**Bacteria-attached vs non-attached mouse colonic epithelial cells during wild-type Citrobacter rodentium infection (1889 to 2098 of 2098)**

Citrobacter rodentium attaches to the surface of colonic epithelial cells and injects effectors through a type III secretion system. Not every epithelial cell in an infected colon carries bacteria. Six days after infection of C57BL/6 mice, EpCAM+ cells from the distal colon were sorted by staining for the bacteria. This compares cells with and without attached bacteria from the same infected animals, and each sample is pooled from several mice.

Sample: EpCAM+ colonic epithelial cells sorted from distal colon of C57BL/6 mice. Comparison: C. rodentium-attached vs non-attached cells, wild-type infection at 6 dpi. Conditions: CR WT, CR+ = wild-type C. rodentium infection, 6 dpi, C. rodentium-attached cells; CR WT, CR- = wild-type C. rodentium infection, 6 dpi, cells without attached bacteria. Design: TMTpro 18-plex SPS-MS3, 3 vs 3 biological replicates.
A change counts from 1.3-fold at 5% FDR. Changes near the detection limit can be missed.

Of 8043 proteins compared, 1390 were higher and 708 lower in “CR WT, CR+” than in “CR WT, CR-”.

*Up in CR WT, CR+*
Ras-related C3 botulinum toxin substrate 2 (Rac2): 1.6x; Small ribosomal subunit protein uS3 (Rps3): 1.6x; Retinol dehydrogenase 16 (Rdh16): 1.6x; Death-associated protein kinase 3 (Dapk3): 1.6x; Mitochondrial carnitine/acylcarnitine carrier protein (Slc25a20): 1.6x; Dynamin-1-like protein (Dnm1l): 1.6x; Phosphatidylinositol 4-kinase beta (Pi4kb): 1.6x; TBC1 domain family member 1 (Tbc1d1): 1.6x; EH domain-containing protein 1 (Ehd1): 1.6x; Integrin alpha-V (Itgav): 1.6x; Cytosolic 5'-nucleotidase 1A (Nt5c1a): 1.6x; Protein cordon-bleu (Cobl): 1.6x; Protein ITPRID2 (Itprid2): 1.6x; Transmembrane 6 superfamily member 2 (Tm6sf2): 1.6x; 2'-5'-oligoadenylate synthase-like protein 1 (Oasl1): 1.6x; Serine protease HTRA1 (Htra1): 1.6x.
Ras-related protein Rap-1b (Rap1b): 1.6x; NAD-dependent protein deacetylase sirtuin-2 (Sirt2): 1.6x; Capping protein-inhibiting regulator of actin dynamics (Cracd): 1.6x; Dimethylaniline monooxygenase [N-oxide-forming] 2 (Fmo2): 1.6x; Complement C3 (C3): 1.6x; Heat shock protein (hslJ) from Citrobacter rodentium: 1.6x; Cell adhesion molecule CEACAM20 (Ceacam20): 1.6x; Ubiquitin-like-conjugating enzyme ATG3 (Atg3): 1.6x; Epithelial sodium channel subunit alpha (Scnn1a): 1.6x; Stomatin (Stom): 1.6x; Sterol 26-hydroxylase, mitochondrial (Cyp27a1): 1.6x; Glycerol-3-phosphate acyltransferase 3 (Gpat3): 1.6x; 11-beta-hydroxysteroid dehydrogenase type 2 (Hsd11b2): 1.6x; Sodium/hydrogen exchanger 3 (Slc9a3): 1.6x; Apolipoprotein B-100 (Apob): 1.6x; RISC-loading complex subunit TARBP2 (Tarbp2): 1.6x.
Vinculin (Vcl): 1.6x; Calpain-2 catalytic subunit (Capn2): 1.6x; Phosphatidate phosphatase LPIN2 (Lpin2): 1.6x; Arf-GAP with SH3 domain, ANK repeat and PH domain-containing protein 1 (Asap1): 1.6x; Microtubule-actin cross-linking factor 1, isoforms 1/2/3/4 (Macf1): 1.6x; Hydroxymethylglutaryl-CoA synthase, cytoplasmic (Hmgcs1): 1.6x; Phenylalanine--tRNA ligase beta subunit (Farsb): 1.6x; Protein diaphanous homolog 2 (Diaph2): 1.6x; Kinesin-like protein KIF13A (Kif13a): 1.6x; Ankyrin-3 (Ank3): 1.6x; General vesicular transport factor p115 (Uso1): 1.6x; Tenascin (Tnc): 1.6x; Villin-1 (Vil1): 1.6x; Leukotriene-B4 omega-hydroxylase 3 (Cyp4f14): 1.6x; ADP-ribosylation factor 2 (Arf2): 1.6x; Procathepsin L (Ctsl): 1.6x.
GTP-binding protein Rit1 (Rit1): 1.6x; Calponin-2 (Cnn2): 1.5x; Sorbin and SH3 domain-containing protein 1 (Sorbs1): 1.5x; Oncostatin-M-specific receptor subunit beta (Osmr): 1.5x; PALM2-AKAP2 fusion protein (Pakap): 1.5x; Interleukin-13 receptor subunit alpha-1 (Il13ra1): 1.5x; Estradiol 17-beta-dehydrogenase 2 (Hsd17b2): 1.5x; Ubiquitin-like domain-containing CTD phosphatase 1 (Ublcp1): 1.5x; Glucose-6-phosphate exchanger SLC37A2 (Slc37a2): 1.5x; Retinol dehydrogenase 10 (Rdh10): 1.5x; Dual oxidase maturation factor 2 (Duoxa2): 1.5x; Small ribosomal subunit protein eS10 (Rps10): 1.5x; EH domain-containing protein 4 (Ehd4): 1.5x; Ly6/PLAUR domain-containing protein 8 (Lypd8): 1.5x; Talin-1 (Tln1): 1.5x; Ladinin-1 (Lad1): 1.5x.
ATP-dependent 6-phosphofructokinase, muscle type (Pfkm): 1.5x; Protein Aster-B (Gramd1b): 1.5x; SAM and SH3 domain-containing protein 1 (Sash1): 1.5x; SH3 domain-containing protein 21 (Sh3d21): 1.5x; Leucine-rich repeat protein SHOC-2 (Shoc2): 1.5x; Twinfilin-1 (Twf1): 1.5x; ATP-dependent translocase ABCB1 (Abcb1a): 1.5x; Small ribosomal subunit protein uS7 (Rps5): 1.5x; Mothers against decapentaplegic homolog 3 (Smad3): 1.5x; Prostaglandin E synthase 2 (Ptges2): 1.5x; C->U-editing enzyme APOBEC-1 (Apobec1): 1.5x; Spectrin alpha chain, non-erythrocytic 1 (Sptan1): 1.5x; Periostin (Postn): 1.5x; Lysophosphatidic acid phosphatase type 6 (Acp6): 1.5x; Calmodulin-regulated spectrin-associated protein 3 (Camsap3): 1.5x; PDZ and LIM domain protein 7 (Pdlim7): 1.5x.
Focal adhesion kinase 1 (Ptk2): 1.5x; Solute carrier family 35 member F5 (Slc35f5): 1.5x; Spectrin beta chain, non-erythrocytic 1 (Sptbn1): 1.5x; ADP-ribosylation factor 5 (Arf5): 1.5x; Beta-enolase (Eno3): 1.5x; Ras suppressor protein 1 (Rsu1): 1.5x; Protein NDRG3 (Ndrg3): 1.5x; Ras GTPase-activating-like protein IQGAP2 (Iqgap2): 1.5x; CDK5 and ABL1 enzyme substrate 1 (Cables1): 1.5x; Alpha-enolase (Eno1): 1.5x; Leucine zipper protein 1 (Luzp1): 1.5x; Torsin-1A-interacting protein 2 (Tor1aip2): 1.5x; Protein S100-A9 (S100a9): 1.5x; Matrix metalloproteinase-19 (Mmp19): 1.5x; Four and a half LIM domains protein 1 (Fhl1): 1.5x; Kinesin-like protein KIF3A (Kif3a): 1.5x.
Meprin A subunit alpha (Mep1a): 1.5x; Phosphatidylinositol N-acetylglucosaminyltransferase subunit P (Pigp): 1.5x; Unconventional myosin-Ie (Myo1e): 1.5x; Calpain-1 catalytic subunit (Capn1): 1.5x; Mitochondrial disaggregase (Clpb): 1.5x; Complement factor H (Cfh): 1.4x; Complement C4-B (C4b): 1.4x; Complement factor B (Cfb): 1.4x; Chloride channel protein 2 (Clcn2): 1.4x; Rho guanine nucleotide exchange factor 7 (Arhgef7): 1.4x; Erbin (Erbin): 1.4x; Eukaryotic translation initiation factor 2 subunit 2 (Eif2s2): 1.4x; Dual specificity mitogen-activated protein kinase kinase 4 (Map2k4): 1.4x; Annexin A1 (Anxa1): 1.4x; Developmentally-regulated GTP-binding protein 1 (Drg1): 1.4x; Xylosyltransferase 1 (Xylt1): 1.4x.
Myosin-14 (Myh14): 1.4x; Cytoplasmic 60S subunit biogenesis factor ZNF622 (Znf622): 1.4x; Uncharacterized protein C6orf132 homolog (Q91Z58): 1.4x; Epidermal growth factor receptor kinase substrate 8 (Eps8): 1.4x; Methionine aminopeptidase 2 (Metap2): 1.4x; Keratin, type I cytoskeletal 18 (Krt18): 1.4x; Ankycorbin (Rai14): 1.4x; Cryptochrome-1 (Cry1): 1.4x; Rho GTPase-activating protein 21 (Arhgap21): 1.4x; Protein phosphatase 1 regulatory subunit 12A (Ppp1r12a): 1.4x; Protein Niban 1 (Niban1): 1.4x; Trafficking protein particle complex subunit 10 (Trappc10): 1.4x; Pyrethroid hydrolase Ces2e (Ces2e): 1.4x; Hemopexin (Hpx): 1.4x; Protein phosphatase 1G (Ppm1g): 1.4x; Small ribosomal subunit protein uS10 (Rps20): 1.4x.
Serine/threonine-protein kinase OSR1 (Oxsr1): 1.4x; Polypeptide N-acetylgalactosaminyltransferase 12 (Galnt12): 1.4x; Ras-related protein Rap-1A (Rap1a): 1.4x; Heterogeneous nuclear ribonucleoprotein U-like protein 2 (Hnrnpul2): 1.4x; ARF GTPase-activating protein GIT2 (Git2): 1.4x; Signal-transducing adaptor protein 2 (Stap2): 1.4x; Cytospin-A (Specc1l): 1.4x; Annexin A6 (Anxa6): 1.4x; Alpha-actinin-4 (Actn4): 1.4x; Ras GTPase-activating-like protein IQGAP1 (Iqgap1): 1.4x; Fibronectin type-III domain-containing protein 3A (Fndc3a): 1.4x; Bifunctional polynucleotide phosphatase/kinase (Pnkp): 1.4x; Nesprin-2 (Syne2): 1.4x; Kinesin-1 heavy chain (Kif5b): 1.4x; F-actin-capping protein subunit alpha-2 (Capza2): 1.4x; Ras and EF-hand domain-containing protein homolog (Rasef): 1.4x.
Cytospin-B (Specc1): 1.4x; Ubiquitin-like protein 4A (Ubl4a): 1.4x; GTP-binding protein Rheb (Rheb): 1.4x; MICAL-like protein 2 (Micall2): 1.4x; F-actin-capping protein subunit beta (Capzb): 1.4x; Peroxisomal acyl-coenzyme A oxidase 1 (Acox1): 1.4x; Dual specificity mitogen-activated protein kinase kinase 1 (Map2k1): 1.4x; BUB3-interacting and GLEBS motif-containing protein ZNF207 (Znf207): 1.4x; von Willebrand factor A domain-containing protein 5A (Vwa5a): 1.4x; Uracil phosphoribosyltransferase homolog (Uprt): 1.4x; Stromal membrane-associated protein 1 (Smap1): 1.4x; BAR/IMD domain-containing adapter protein 2-like 1 (Baiap2l1): 1.4x; Serine/threonine-protein kinase PAK 1 (Pak1): 1.4x; Phospholipid transfer protein C2CD2L (C2cd2l): 1.4x; Acyl-coenzyme A thioesterase 9, mitochondrial (Acot9): 1.4x; Elongin-A (Eloa): 1.4x.
Golgin subfamily A member 4 (Golga4): 1.4x; Periplakin (Ppl): 1.4x; Unconventional myosin-VIIb (Myo7b): 1.4x; Cytochrome P450 2J6 (Cyp2j6): 1.4x; Cadherin-related family member 2 (Cdhr2): 1.4x; BAR/IMD domain-containing adapter protein 2 (Baiap2): 1.4x; 2'-5'-oligoadenylate synthase 1A (Oas1a): 1.4x; Filamin-B (Flnb): 1.4x; P2X purinoceptor 4 (P2rx4): 1.4x; Transmembrane protein 236 (Tmem236): 1.4x; Small ribosomal subunit protein uS13 (Rps18): 1.4x; Interferon gamma receptor 1 (Ifngr1): 1.4x; N-acetyllactosaminide beta-1,3-N-acetylglucosaminyltransferase 2 (B3GNT2): 1.3x; Fer-1-like protein 4 (Fer1l4): 1.3x; NHS-like protein 3 (Nhsl3): 1.3x; Synergin gamma (Synrg): 1.3x.
FYVE, RhoGEF and PH domain-containing protein 4 (Fgd4): 1.3x; COUP transcription factor 2 (Nr2f2): 1.3x; Armadillo-like helical domain-containing protein 3 (Armh3): 1.3x; Acyl-CoA dehydrogenase family member 11 (Acad11): 1.3x; SEC23-interacting protein (Sec23ip): 1.3x; DmX-like protein 1 (Dmxl1): 1.3x; Guanylate-binding protein 2 (Gbp2): 1.3x; Phosphatidylinositol-binding clathrin assembly protein (Picalm): 1.3x; Signal-induced proliferation-associated 1-like protein 1 (Sipa1l1): 1.3x; COP9 signalosome complex subunit 2 (Cops2): 1.3x; Signal-induced proliferation-associated 1-like protein 3 (Sipa1l3): 1.3x; RNA transcription, translation and transport factor protein (RTRAF): 1.3x; Glycoprotein-N-acetylgalactosamine 3-beta-galactosyltransferase 1 (C1galt1): 1.3x; Endonuclease domain-containing 1 protein (Endod1): 1.3x; Extended synaptotagmin-1 (Esyt1): 1.3x; Trafficking protein particle complex subunit 9 (Trappc9): 1.3x.
Eukaryotic translation initiation factor 3 subunit A (Eif3a): 1.3x; Envoplakin (Evpl): 1.3x; Annexin A11 (Anxa11): 1.3x; RNA-splicing ligase RtcB homolog (Rtcb): 1.3x; Synapse-associated protein 1 (Syap1): 1.3x; Signal recognition particle subunit SRP54 (Srp54): 1.3x; Unconventional myosin-VIIa (Myo7a): 1.3x; Small ribosomal subunit protein uS11 (Rps14): 1.3x; DCC-interacting protein 13-alpha (Appl1): 1.3x; Kinesin light chain 4 (Klc4): 1.3x; Cordon-bleu protein-like 1 (Cobll1): 1.3x; Heterogeneous nuclear ribonucleoprotein U-like protein 1 (Hnrnpul1): 1.3x; Cell division control protein 42 homolog (Cdc42): 1.3x; Inositol 1,4,5-triphosphate receptor associated 2 (Irag2): 1.3x; Large ribosomal subunit protein eL38 (Rpl38): 1.3x; ADP-ribosyl cyclase/cyclic ADP-ribose hydrolase 1 (Cd38): 1.3x.
ATP-binding cassette sub-family F member 1 (Abcf1): 1.3x; Dedicator of cytokinesis protein 6 (Dock6): 1.3x.